## Protein abundance in Rhodotorula toruloides cells growing exponentially on xylose (rows 1–445 of 3118)

Rhodotorula toruloides is an oleaginous red yeast that makes lipids and carotenoids and can use xylose, the main sugar of hemicellulose. Cells were grown in batch bioreactors on a defined medium with xylose as the only carbon source and sampled at 48 h, during exponential growth while nitrogen was still in excess. Protein amounts were estimated against a fully heavy-lysine-labelled R. toruloides proteome used as an internal standard.

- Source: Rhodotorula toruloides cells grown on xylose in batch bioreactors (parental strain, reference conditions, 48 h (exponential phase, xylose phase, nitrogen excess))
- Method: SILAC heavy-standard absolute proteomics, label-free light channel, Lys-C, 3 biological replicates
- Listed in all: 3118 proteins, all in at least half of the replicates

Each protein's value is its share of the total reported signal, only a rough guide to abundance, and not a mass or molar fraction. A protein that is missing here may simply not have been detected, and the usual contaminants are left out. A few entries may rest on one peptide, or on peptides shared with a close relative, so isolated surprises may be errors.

Gene name,Protein name,Amount (ppm),Seen in
RHTO_05106,Solute carrier family 25 (Mitochondrial carrier),19000,3/3
RHTO_05097,Elongation factor 1-alpha,16000,3/3
RHTO_03963,Xylose reductase,12000,3/3
RHTO_03655,"Mitochondrial ATPase inhibitor, IATP",9900,3/3
RHTO_05648,ATP synthase subunit alpha,8200,3/3
RHTO_00373,L-xylulose reductase,8000,3/3
RHTO_05917,60S ribosomal protein l2,7800,3/3
RHTO_00155,Peptidyl-prolyl cis-trans isomerase,7800,3/3
RHTO_03737,60S ribosomal protein L20,7500,3/3
RHTO_03292,Nucleoside diphosphate kinase,7500,3/3
RHTO_07954,60S ribosomal protein l3,7400,3/3
RHTO_01695,Adenosylhomocysteinase,7300,3/3
RHTO_06406,Citrate synthase,7300,3/3
RHTO_07842,Heat shock 70kDa protein 1/8,7200,3/3
RHTO_01970,Xylitol dehydrogenase,7200,3/3
RHTO_02067,40S ribosomal protein S4,7100,3/3
RHTO_05390,F-type H+-transporting ATPase subunit b,7100,3/3
RHTO_02483,40S ribosomal protein S27,7000,3/3
RHTO_03206,ATP synthase subunit beta,6900,3/3
RHTO_07691,5-methyltetrahydropteroyltriglutamate-homocysteine S-methyltransferase,6800,3/3
RHTO_08150,40S ribosomal protein S8,6800,3/3
RPS0,40S ribosomal protein S0,6800,3/3
RHTO_06190,60S ribosomal protein L27,6700,3/3
RHTO_05130,40S ribosomal protein s19,6500,3/3
RHTO_02175,60S acidic ribosomal protein p2,6300,3/3
RHTO_06539,40S ribosomal protein S12,6300,3/3
RHTO_02569,Heat shock 70kDa protein 1/8,6300,3/3
RHTO_00206,Superoxide dismutase,6200,3/3
RHTO_06010,40S ribosomal protein s23,6200,3/3
RHTO_04363,Malate dehydrogenase,6100,3/3
RHTO_00474,Mitochondrial phosphate carrier protein,6100,3/3
RHTO_02009,60S ribosomal protein l30,5900,3/3
RHTO_02115,Small subunit ribosomal protein S27Ae,5900,3/3
RHTO_07812,Phosphoglycerate mutase family protein,5600,3/3
RHTO_02403,40S ribosomal protein s25,5600,3/3
RHTO_02373,Large subunit ribosomal protein L14e,5600,3/3
RHTO_05208,Cytochrome c,5600,3/3
RHTO_01873,60S ribosomal protein l5,5600,3/3
RHTO_02788,"6-phosphogluconate dehydrogenase, decarboxylating",5500,3/3
RHTO_05964,60S ribosomal protein l9,5500,3/3
RHTO_03746,Glyceraldehyde-3-phosphate dehydrogenase,5500,3/3
RHTO_07843,Elongation factor EF-1 beta subunit,5400,3/3
RHTO_07756,Large subunit ribosomal protein L17e,5400,3/3
RHTO_06249,40S ribosomal protein s17,5400,3/3
RPS1,40S ribosomal protein S1,5300,3/3
RHTO_06048,ATP synthase subunit gamma,5200,3/3
RHTO_07038,"ATP synthase subunit d, mitochondrial",5100,3/3
RHTO_03968,Large subunit ribosomal protein L7Ae,5100,3/3
RHTO_08151,40S ribosomal protein s29,5100,3/3
RHTO_07911,40S ribosomal protein s20,5000,3/3
RHTO_03665,60S ribosomal protein l21,5000,3/3
RHTO_00789,Molecular chaperone HtpG,5000,3/3
RHTO_04816,60S ribosomal protein l19,4900,3/3
RHTO_05011,40S ribosomal protein s3,4900,3/3
RHTO_05447,40S ribosomal protein s16,4800,3/3
RHTO_07648,Voltage-dependent ion-selective channel,4800,3/3
RHTO_05796,Molecular chaperone DnaK,4700,3/3
RHTO_02697,Elongation factor 3,4700,3/3
RHTO_02455,60S ribosomal protein l26,4600,3/3
RHTO_02290,60S ribosomal protein l10,4500,3/3
RHTO_05119,60S ribosomal protein l13,4500,3/3
RHTO_06792,60S ribosomal protein l35,4400,3/3
RHTO_00354,40S ribosomal protein s10,4400,3/3
RHTO_07080,S-adenosylmethionine synthase,4400,3/3
RHTO_04592,60S ribosomal protein l33,4300,3/3
RHTO_01367,37S ribosomal protein s24,4300,3/3
RHTO_07683,40S ribosomal protein s2,4300,3/3
RHTO_03373,Eukaryotic translation initiation factor 5A,4200,3/3
RHTO_04427,ATP synthase oligomycin sensitivity conferral,4200,3/3
RHTO_00323,Enolase,4200,3/3
RHTO_03967,60S ribosomal protein L36,4200,3/3
RHTO_02116,Ribosomal protein L37,4200,3/3
RHTO_03113,60S ribosomal protein l16,4100,3/3
RHTO_03560,Actin,4100,3/3
RHTO_03161,60S ribosomal protein l22,4000,3/3
RHTO_01629,L-iditol 2-dehydrogenase,4000,3/3
RHTO_07868,60S ribosomal protein l2,4000,3/3
RHTO_07772,G-protein complex beta subunit,3900,3/3
RHTO_04325,40S ribosomal protein S6,3900,3/3
RHTO_07804,F-type H+-transporting ATPase subunit f,3800,3/3
RHTO_04740,40S ribosomal protein s18,3800,3/3
RHTO_02851,Ubiquinol-cytochrome c reductase subunit 9,3700,3/3
RHTO_00469,60S ribosomal protein l34,3700,3/3
RHTO_05517,60S ribosomal protein l6,3600,3/3
RHTO_03248,Transketolase,3600,3/3
RHTO_06994,40S ribosomal protein S21,3500,3/3
RHTO_02750,60S acidic ribosomal protein p1,3400,3/3
RHTO_05035,60S ribosomal protein l43,3400,3/3
RHTO_03062,Alcohol dehydrogenase,3400,3/3
RHTO_04566,Ketol-acid reductoisomerase,3200,3/3
RHTO_04650,Glutamate dehydrogenase,3200,3/3
RHTO_07359,GTP-binding nuclear protein,3200,3/3
RHTO_06955,Transaldolase,3200,3/3
RHTO_05617,60S ribosomal protein l11,3100,3/3
RHTO_01933,60S ribosomal protein l39,3100,3/3
RHTO_06248,40S ribosomal protein s22,3100,3/3
RHTO_03965,60S ribosomal protein l7,3000,3/3
RHTO_01543,Uncharacterized protein,3000,3/3
RHTO_02176,40S ribosomal protein s15,3000,3/3
RHTO_02577,60S ribosomal protein l23,3000,3/3
RHTO_07886,60S ribosomal protein l23a,3000,3/3
RHTO_07844,D-arabinitol dehydrogenase,3000,3/3
RHTO_05630,Regulatory protein suaprga1,2900,3/3
RHTO_02232,60S acidic ribosomal protein P0,2900,3/3
RHTO_07334,Translationally controlled tumor protein-like protein,2900,3/3
RHTO_04839,Ribosomal protein L15,2800,3/3
RHTO_00632,Large subunit ribosomal protein L27Ae,2800,3/3
RHTO_06973,Protein of chaperonin Cpn60 family,2800,3/3
RHTO_00949,Pyridoxal 4-dehydrogenase,2800,3/3
RHTO_03573,Translation elongation factor 2,2700,3/3
RHTO_01048,Acyl carrier protein,2700,3/3
RHTO_00539,"Aconitate hydratase, mitochondrial",2700,3/3
RHTO_04216,40S ribosomal protein s14,2600,3/3
RHTO_07773,Protein of phosphoglycerate mutase 1 family,2600,3/3
RHTO_05838,Aldehyde dehydrogenase (NAD),2600,3/3
RHTO_01854,Cytochrome c oxidase subunit IV,2600,3/3
RHTO_05103,60S ribosomal protein l32,2500,3/3
RHTO_01981,Histone H4,2500,3/3
RHTO_05569,RNA binding protein,2500,3/3
RHTO_04058,Glucose-6-phosphate isomerase,2400,3/3
RHTO_00070,Ubiquinol-cytochrome c reductase complex 17 kd protein,2400,3/3
RHTO_04048,60S ribosomal protein l24,2400,3/3
RHTO_00857,Histone H2B,2400,3/3
RHTO_05042,2-methylcitrate dehydratase,2300,3/3
RHTO_06468,Inositol-3-phosphate synthase,2300,3/3
RHTO_06930,"Mitochondrial peroxiredoxin 6, 1-Cys peroxiredoxin",2300,3/3
RHTO_01017,40S ribosomal protein s5,2300,3/3
RHTO_04326,40S ribosomal protein s13,2200,3/3
RHTO_01016,40S ribosomal protein s28,2200,3/3
RHTO_04890,40S ribosomal protein S7,2200,3/3
RHTO_01538,Protein of heat shock protein Hsp70 family,2200,3/3
RHTO_04593,Large subunit ribosomal protein L31e,2200,3/3
RHTO_03921,Elongation factor 1-gamma,2200,3/3
RHTO_05162,Elongation factor Tu,2100,3/3
RHTO_00384,Protein of heat shock protein Hsp70 family,2100,3/3
RHTO_04114,60S ribosomal protein l18,2100,3/3
RHTO_02646,Protein of 14-3-4 protein family,2100,3/3
RHTO_03896,Mitochondrial processing peptidase beta subunit,2000,3/3
RHTO_05301,Ribosomal protein,2000,3/3
RHTO_03043,Fructose-bisphosphate aldolase,2000,3/3
RHTO_00033,Phosphoglycerate kinase,1900,3/3
RHTO_07771,60S ribosomal protein l12,1900,3/3
RHTO_00545,Ubiquinol-cytochrome c reductase core subunit 2,1900,3/3
RHTO_04131,Glycine hydroxymethyltransferase,1900,3/3
RHTO_03745,L-malate dehydrogenase,1800,3/3
RHTO_01630,MFS monosaccharide transporter,1800,3/3
RHTO_02584,60S ribosomal protein L29,1800,3/3
RHTO_06766,60S ribosomal protein l44,1800,3/3
RHTO_01290,Isocitrate dehydrogenase,1800,3/3
RHTO_06979,Homocitrate synthase,1800,3/3
RHTO_01289,Isocitrate dehydrogenase,1700,3/3
RHTO_03654,F-type H+-transporting ATPase subunit h,1700,3/3
RHTO_06286,Peroxiredoxin,1700,3/3
RHTO_07596,Cofilin,1700,3/3
RHTO_05368,40S ribosomal protein S26,1700,3/3
RHTO_05290,Mitochondrial hypoxia induced protein domain protein,1600,3/3
RHTO_03666,Cytochrome c oxidase subunit Va,1600,3/3
RHTO_07988,Polyadenylate-binding protein,1500,3/3
RHTO_01329,Triosephosphate isomerase,1500,3/3
RHTO_02614,Hyaluronan/mRNA-binding protein,1400,3/3
RHTO_01093,Mitochondrial import inner membrane translocase subunit TIM8,1400,3/3
RHTO_06514,Uncharacterized protein,1400,3/3
RHTO_07708,Tubulin alpha chain,1400,3/3
RHTO_01922,Alcohol dehydrogenase (NADP+),1400,3/3
ADK1,Adenylate kinase,1400,3/3
RHTO_05059,tRNA (Guanine-N1-)-methyltransferase,1400,3/3
RHTO_07151,Cellular nucleic acid-binding protein,1400,3/3
RHTO_03404,Protein disulfide-isomerase,1400,3/3
RHTO_01168,Cytochrome b5 type b (Outer mitochondrial membrane),1400,3/3
RHTO_00540,"GDP-mannose 4,6-dehydratase",1400,3/3
RHTO_07025,Trp repressor binding protein,1300,3/3
RHTO_03853,"Acyl-CoA-binding protein, ACBP",1300,3/3
RHTO_01139,Protein of 14-3-3 protein family,1300,3/3
RHTO_00391,UDP-glucose 4-epimerase,1300,3/3
RHTO_06384,Peptidylprolyl isomerase,1300,3/3
RHTO_06329,Single-strand binding protein,1300,3/3
RHTO_07853,Glucose-6-phosphate 1-dehydrogenase,1300,3/3
RHTO_03109,2-isopropylmalate synthase,1300,3/3
RHTO_05101,KH domain RNA-binding protein,1200,3/3
RHTO_00278,Proliferation-associated protein 2G4,1200,3/3
RHTO_05461,Glucose-repressible protein Grg1,1200,3/3
RHTO_00177,Inorganic pyrophosphatase,1200,3/3
RHTO_02048,Acetyl-CoA C-acetyltransferase,1100,3/3
RHTO_03763,Thioredoxin,1100,3/3
RHTO_04149,Uncharacterized protein,1100,3/3
RHTO_04540,"Saccharopine dehydrogenase (NADP+, L-glutamate forming)",1100,3/3
RHTO_00950,"Protein of carbohydrate kinase, FGGY type family",1100,3/3
RHTO_06972,Chaperonin GroES,1100,3/3
RHTO_02882,Nuclear transport factor 2,1100,3/3
RHTO_01866,Plasma membrane ATPase,1100,3/3
RHTO_03081,40S ribosomal protein S30,1100,3/3
RHTO_05591,BAR domain protein,1100,3/3
RHTO_04152,Cytochrome c1,1100,3/3
RHTO_00114,Fatty acid desaturase 2 (Delta-6 desaturase),1100,3/3
RHTO_03543,Acetyltransferase component of pyruvate dehydrogenase complex,1000,3/3
RHTO_04577,"Cytochrome c oxidase, subunit Vb",1000,3/3
RHTO_01027,Aspartate aminotransferase,1000,3/3
RHTO_07236,Phenazine biosynthesis PhzC/PhzF family protein,1000,3/3
RHTO_00279,D-3-phosphoglycerate dehydrogenase,1000,3/3
RHTO_04315,"Isocitrate dehydrogenase (NADP+), mitochondrial",990,3/3
RHTO_07620,"GDP-mannose 4,6-dehydratase",990,3/3
RHTO_06551,UTP--glucose-1-phosphate uridylyltransferase,980,3/3
RHTO_05064,Tubulin beta chain,980,3/3
RHTO_01414,Small ubiquitin-related modifier,970,3/3
RHTO_01338,Profilin,970,3/3
RHTO_06528,Ras-related protein Rab-1A,960,3/3
RHTO_02079,Adenylyl-sulfate kinase,960,3/3
RHTO_06455,Cytochrome-b5 reductase,950,3/3
RHTO_01560,Fumarate reductase flavoprotein subunit,950,3/3
RHTO_01402,Nascent polypeptide-associated complex subunit beta,950,3/3
MET3,Sulfate adenylyltransferase,920,3/3
RHTO_06042,Formate dehydrogenase,910,3/3
RHTO_02328,Glutamine-fructose-6-phosphate transaminase,900,3/3
RHTO_05746,"Fumarate hydratase, class II",900,3/3
RHTO_05920,Adenosine kinase,900,3/3
RHTO_04874,Ran-specific GTPase-activating protein,900,3/3
RHTO_05714,"Succinate dehydrogenase [ubiquinone] flavoprotein subunit, mitochondrial",890,3/3
RHTO_06639,Nucleosome assembly protein 1-like 1,880,3/3
RHTO_05147,Argininosuccinate synthase,870,3/3
RHTO_02446,ATP-dependent rna helicase sub2,840,3/3
RHTO_01459,Malate synthase,840,3/3
RHTO_00286,F-type H+-transporting ATPase subunit g,840,3/3
RHTO_05407,Enoyl-CoA hydratase,830,3/3
RHTO_01776,rRNA 2-O-methyltransferase fibrillarin,820,3/3
RHTO_04193,Phosphomannomutase,820,3/3
RHTO_02909,Voltage-gated potassium channel beta-2 subunit,820,3/3
RHTO_00443,Thioredoxin,810,3/3
RHTO_01610,Pyruvate kinase,800,3/3
RHTO_07146,"Mitochondrial ATPase, F1 complex, epsilon subunit",800,3/3
RHTO_00185,Globin domain containing protein,800,3/3
RHTO_03705,Large subunit ribosomal protein L40e,800,3/3
RHTO_01852,Pyruvate dehydrogenase E1 component subunit alpha,790,3/3
RHTO_04030,Calmodulin,790,3/3
RHTO_03507,Isocitrate lyase,760,3/3
RHTO_00168,Obg-like ATPase 1,750,3/3
RHTO_01064,Carnitine O-acetyltransferase,750,3/3
RHTO_06773,UDP-galactopyranose mutase,750,3/3
RHTO_06703,"Mitochondrial carrier protein, GTP/GDP transporter",750,3/3
RHTO_03660,Pyridoxamine 5-phosphate oxidase,740,3/3
RHTO_07503,Polyketide cyclase/dehydrase family protein,730,3/3
RHTO_03989,Proteolysis and peptidolysis-related protein,720,3/3
RHTO_02712,NAD dependent oxidoreductase,720,3/3
RHTO_07820,Phosphoglucomutase,710,3/3
RHTO_06193,Peroxidase,700,3/3
RHTO_03734,U6 snRNA-associated Sm-like protein LSm7,690,3/3
RHTO_01205,Succinate--CoA ligase,690,3/3
RHTO_04662,Tubulin beta chain,690,3/3
RHTO_03444,Gluconate 5-dehydrogenase,690,3/3
RHTO_00011,Phosphogluconate dehydrogenase (Decarboxylating),680,3/3
RHTO_02888,Uncharacterized protein,670,3/3
RHTO_00752,SR-rich pre-mRNA splicing activator,670,3/3
RHTO_03637,40S ribosomal protein s9,670,3/3
RHTO_04629,Transitional endoplasmic reticulum ATPase,660,3/3
RHTO_06976,Branched-chain amino acid aminotransferase,660,3/3
RHTO_07319,BAR adaptor protein Hob3,660,3/3
RHTO_06581,Multifunctional beta-oxidation protein,660,3/3
RHTO_01739,Stress-induced-phosphoprotein 1,660,3/3
RHTO_05523,C-signal,650,3/3
RHTO_05912,Inosine-5-monophosphate dehydrogenase,650,3/3
RHTO_06717,Homoisocitrate dehydrogenase,650,3/3
RHTO_02430,60S ribosomal protein l7 l12,650,3/3
RHTO_06289,Lactoylglutathione lyase,650,3/3
RHTO_07748,Electron transfer flavoprotein beta subunit,640,3/3
RHTO_03922,Elongation factor 1-gamma,640,3/3
RHTO_02102,Actin lateral binding protein,630,3/3
RHTO_07939,6-phosphogluconolactonase,630,3/3
RHTO_00178,"ATPase, F0 complex, subunit E, mitochondrial",630,3/3
RHTO_07893,Dihydrolipoyl dehydrogenase,630,3/3
RHTO_04775,Heat shock protein/chaperonin,620,3/3
RHTO_05191,Alanine-glyoxylate transaminase / serine-glyoxylate transaminase / serine-pyruvate transaminase,620,3/3
RHTO_02759,Asparagine synthase (Glutamine-hydrolyzing),620,3/3
RHTO_04463,Phosphoketolase,620,3/3
RHTO_00794,Proline-tRNA ligase,610,3/3
RHTO_06035,Lysine--tRNA ligase,600,3/3
RHTO_01354,"Carnitine acyl carnitine carrier, mitochondrial",600,3/3
RHTO_00590,THO complex subunit 4,600,3/3
RHTO_04091,V-type H+-transporting ATPase subunit E,600,3/3
RHTO_00462,Calnexin,600,3/3
RHTO_02296,50S ribosomal protein l24,600,3/3
RHTO_04043,Histone H3,600,3/3
RHTO_04819,Phosphoribosylaminoimidazolecarboxamide formyltransferase / IMP cyclohydrolase,600,3/3
RHTO_06477,Leucine-trna ligase,580,3/3
RHTO_01907,Translation initiation factor eIF-4A,580,3/3
RHTO_04673,"Differentiation regulator, Nrd1",580,3/3
RHTO_05198,Peptidyl-prolyl cis-trans isomerase,580,3/3
RHTO_03915,ATP citrate synthase,570,3/3
RHTO_01869,Ubiquinol-cytochrome c reductase iron-sulfur subunit,570,3/3
RHTO_07250,Pyruvate dehydrogenase E1 component subunit beta,570,3/3
RHTO_03328,Nucleosome binding protein (Nhp6a),570,3/3
RHTO_06867,RNA-binding protein,570,3/3
RHTO_03594,Short/branched chain acyl-CoA dehydrogenase,550,3/3
RHTO_06642,FK506-binding protein,550,3/3
RHTO_06331,Actin cytoskeleton protein,550,3/3
RHTO_02599,Ubiquitin-like protein 5,550,3/3
RHTO_05896,T-complex protein 1 subunit beta,550,3/3
RHTO_06693,Thioredoxin reductase,540,3/3
RHTO_07923,Electron transfer flavoprotein alpha subunit,540,3/3
RHTO_02384,Glutaredoxin,540,3/3
RHTO_05768,Isocitrate lyase,540,3/3
RHTO_05526,Proteophosphoglycan ppg4,540,3/3
RHTO_05264,Succinate--CoA ligase,530,3/3
RHTO_00755,Cytochrome c oxidase subunit 7A,530,3/3
RHTO_01303,PCI domain containing protein,520,3/3
RHTO_07040,3-isopropylmalate dehydratase,510,3/3
RHTO_06068,"Succinate dehydrogenase [ubiquinone] iron-sulfur subunit, mitochondrial",510,3/3
RHTO_06458,Endoplasmic reticulum protein,510,3/3
RHTO_04088,Uncharacterized protein,510,3/3
RHTO_01841,Calcium calmodulin-dependent protein kinase,510,3/3
RHTO_06235,Mitochondrial ribosomal protein subunit Mrp10,510,3/3
RHTO_03294,Cytochrome b-c1 complex subunit 7,500,3/3
RHTO_00370,Wos2 protein,500,3/3
RHTO_07550,Gluconate 5-dehydrogenase,500,3/3
RHTO_02580,NADH-ubiquinone oxidoreductase 9.5 kDa subunit,490,3/3
RHTO_02463,Mannose-1-phosphate guanylyltransferase,490,3/3
RHTO_03046,"Fructose-1,6-bisphosphatase I",490,3/3
RHTO_00409,DUF1690 domain protein,480,3/3
RHTO_03327,Oxysterol-binding protein,480,3/3
RHTO_05209,Eukaryotic translation initiation factor 3 subunit H,480,3/3
RHTO_07690,Nuclear segregation protein Bfr1,480,3/3
RHTO_03075,Aryl-alcohol dehydrogenase,470,3/3
RHTO_08080,Prohibitin-1,470,3/3
RHTO_07860,2-oxoglutarate dehydrogenase E1 component (Succinyl-transferring),470,3/3
RHTO_05003,Small nuclear ribonucleoprotein Sm D2,470,3/3
TIF34,Eukaryotic translation initiation factor 3 subunit I,470,3/3
RHTO_01364,NADH dehydrogenase (Ubiquinone) 1 alpha subcomplex subunit 2,460,3/3
RHTO_01046,Rab GDP dissociation inhibitor,460,3/3
RHTO_01686,5-methyltetrahydropteroyltriglutamate-homocysteine S-methyltransferase,460,3/3
RHTO_03579,Saccharopine dehydrogenase,450,3/3
RHTO_03348,3-oxoacyl-[acyl-carrier protein] reductase,450,3/3
RHTO_01440,Glutamate decarboxylase,450,3/3
RHTO_06919,Short-chain dehydrogenase/reductase SDR family protein,450,3/3
RHTO_02881,T-complex protein 1 subunit delta,450,3/3
RHTO_01906,Het-c2 protein,440,3/3
RHTO_06818,Nucleolar protein 56,440,3/3
RHTO_02988,C-1-tetrahydrofolate synthase,440,3/3
RHTO_07462,ATP-dependent rna helicase dbp2,440,3/3
RHTO_03121,Cell division control protein Cdc10,440,3/3
RHTO_03559,S-(hydroxymethyl)glutathione dehydrogenase,440,3/3
RHTO_05934,S-methyl-5-thioadenosine phosphorylase,440,3/3
RHTO_05594,Proteasome subunit beta,430,3/3
RHTO_00296,Aminopeptidase,430,3/3
RHTO_07734,Histone H2A,430,3/3
RHTO_08139,Tryptophanyl-trna synthetase,430,3/3
RHTO_00111,Adenylosuccinate lyase,430,3/3
RHTO_04065,Glycogen [starch] synthase,430,3/3
NIP1,Eukaryotic translation initiation factor 3 subunit C,430,3/3
RHTO_04876,Glucosamine 6-phosphate N-acetyltransferase,430,3/3
RHTO_04073,GDP-L-fucose synthase,430,3/3
RHTO_07000,DnaJ family protein,430,3/3
RHTO_07269,Clathrin light chain,430,3/3
RHTO_01122,"ATP-binding cassette, sub-family F, member 2",430,3/3
RHTO_04803,Uncharacterized protein,430,3/3
RHTO_03436,Actin-related protein 2/3 complex subunit 5,420,3/3
RHTO_01392,N-acetyl-gamma-glutamyl-phosphate reductase / acetylglutamate kinase,420,3/3
RHTO_07721,Rho GTPase,420,3/3
RHTO_03952,Translation initiation factor eIF-2 gamma subunit,420,3/3
RHTO_03298,Acetolactate synthase,420,3/3
RHTO_03166,Ubiquitin-conjugating enzyme E2 D/E,420,3/3
RHTO_04786,T-complex protein 1 subunit theta,410,3/3
RHTO_03866,MICOS complex subunit MIC10,410,3/3
RHTO_02528,"Vesicle budding-related protein, protein transporter SEC13",410,3/3
RHTO_03291,Uncharacterized protein,410,3/3
RHTO_04183,Serine/threonine-protein phosphatase 2A activator,410,3/3
RHTO_04179,Pre-mRNA-processing factor 19,410,3/3
RHTO_08104,BAR adaptor protein,400,3/3
RHTO_06311,Ribose 5-phosphate isomerase A,400,3/3
RHTO_00314,S-phase kinase-associated protein 1,400,3/3
RHTO_05228,SCP2 sterol-binding domain containing protein,400,3/3
RHTO_07480,Phosphoenolpyruvate carboxykinase (ATP),400,3/3
RHTO_07587,Mannose-1-phosphate guanylyltransferase,400,3/3
RHTO_01053,"Alpha-1,4 glucan phosphorylase",400,3/3
RHTO_05458,Dienelactone hydrolase family protein,390,3/3
RHTO_07088,Eukaryotic translation initiation factor 3 subunit D,390,3/3
RHTO_06811,Aspartate-semialdehyde dehydrogenase,390,3/3
RHTO_00906,"NADH dehydrogenase [ubiquinone] flavoprotein 1, mitochondrial",390,3/3
RHTO_00152,Threonyl-trna synthetase,390,3/3
RHTO_06073,DUF1014-domain-containing protein,390,3/3
RHTO_02799,NADH dehydrogenase (Ubiquinone) 1 alpha subcomplex 9,390,3/3
RHTO_06544,Beta-catenin-like protein 1,390,3/3
RHTO_07196,3-isopropylmalate dehydrogenase,390,3/3
RHTO_06748,Transcription regulator PAB1642,380,3/3
RHTO_00008,NIPSNAP family protein,380,3/3
RHTO_05245,Sec14-like protein,380,3/3
RHTO_03106,Cell division control protein 42,380,3/3
RHTO_04201,Monothiol glutaredoxin,380,3/3
RHTO_06870,Phosphotransferase,380,3/3
RHTO_06344,Blue-light-inducible Bli-3 protein,380,3/3
RHTO_05784,Chorismate synthase,380,3/3
RHTO_07904,"Chaperonin-containing t-complex zeta subunit, Cct6",370,3/3
RHTO_06886,Serine-tRNA ligase,370,3/3
RHTO_06701,F-type H+-transporting ATPase subunit j,370,3/3
RHTO_02497,Hmg20b-like protein,370,3/3
RHTO_00667,Coatomer subunit alpha,370,3/3
RHTO_04405,Isoleucyl-trna synthetase,370,3/3
RHTO_03457,"von Willebrand factor, type A domain containing protein",370,3/3
RHTO_01051,Asparaginyl-trna synthetase,370,3/3
RHTO_03104,Glutathione reductase,370,3/3
RHTO_07304,Septin AspB,370,3/3
RHTO_02312,2-oxoglutarate dehydrogenase E2 component (Dihydrolipoamide succinyltransferase),370,3/3
RHTO_05244,NADH-ubiquinone oxidoreductase,360,3/3
RHTO_04595,Proteophosphoglycan ppg1,360,3/3
RHTO_04157,Tetratricopeptide repeat containing protein,360,3/3
RHTO_00556,Pyridoxine 4-dehydrogenase,360,3/3
RHTO_01939,RING-box protein 1,360,3/3
RHTO_04068,Small nuclear ribonucleoprotein B and B,360,3/3
RHTO_04079,"Splicing factor, arginine/serine-rich 4",360,3/3
ALA1,Alanine--tRNA ligase,360,3/3
RHTO_06393,Arp2/3 complex 34 kDa subunit,360,3/3
RHTO_03988,Acetolactate synthase small subunit,360,3/3
RHTO_03126,Glycyl-tRNA synthetase,360,3/3
RHTO_06694,Dihydroxy-acid dehydratase,360,3/3
RHTO_05193,NADH-ubiquinone oxidoreductase,360,3/3
RHTO_04922,Mitochondrial ornithine transporter,350,3/3
RHTO_04244,Ubiquitin-conjugating enzyme E2 variant,350,3/3
TIF35,Eukaryotic translation initiation factor 3 subunit G,350,3/3
RHTO_06875,Glycogen synthase kinase 3 beta,350,3/3
RHTO_00558,Argininosuccinate lyase,350,3/3
RHTO_04377,Transcription initiation factor TFIID subunit 5,350,3/3
RHTO_05829,Heterogeneous nuclear ribonucleoprotein M,340,3/3
RHTO_03470,Zinc-binding oxidoreductase,340,3/3
RHTO_06614,Clathrin heavy chain,340,3/3
RHTO_01597,NADH dehydrogenase (Ubiquinone) Fe-S protein 1,340,3/3
RHTO_02531,Valyl-tRNA synthetase,340,3/3
RHTO_02839,"3-hydroxyisobutyryl-CoA hydrolase, mitochondrial",340,3/3
RHTO_00759,Guanylate kinase,340,3/3
RHTO_07444,MFS sugar transporter,340,3/3
RHTO_03919,Actin-related protein 2,340,3/3
RHTO_01625,Acyl-CoA dehydrogenase,330,3/3
RHTO_05435,Mitochondrial import inner membrane translocase subunit tim16,330,3/3
RHTO_07665,Glycerol-3-phosphate dehydrogenase,330,3/3
RHTO_01784,3-hydroxyisobutyrate dehydrogenase,330,3/3
RHTO_03757,Phospho-2-dehydro-3-deoxyheptonate aldolase,330,3/3
RHTO_06536,Coatomer subunit beta,330,3/3
RHTO_05283,"Small secreted protein, hesp-767",320,3/3
RHTO_06625,Ribonucleoprotein,320,3/3
RHTO_07202,Inosine triphosphate pyrophosphatase,320,3/3
RHTO_06967,Mitochondrial large subunit ribosomal protein L11,320,3/3
RHTO_07606,Organic hydroperoxide resistance protein,320,3/3
RHTO_04519,Cell division control protein Cdc12,320,3/3
RHTO_04067,Eukaryotic polypeptide chain release factor 3,320,3/3
RHTO_04720,"Protein phosphatase 2 (Formerly 2A), regulatory subunit A",320,3/3
RHTO_05338,Pumilio RNA binding protein,320,3/3
RHTO_06752,Transcription factor (Snd1/p100),320,3/3
RHTO_04054,Ubiquitin-conjugating enzyme E2 N,320,3/3
RHTO_05647,Mitochondrial F1 atpase subunit,310,2/3

Xylose reductase, L-xylulose reductase and xylitol dehydrogenase rank near the top, next to elongation factor 1-alpha, ATP synthase subunits and many ribosomal proteins. This fits fast growth on xylose, which this yeast metabolises through reductase and dehydrogenase steps. Values are each protein's share of the total protein signal, not absolute amounts.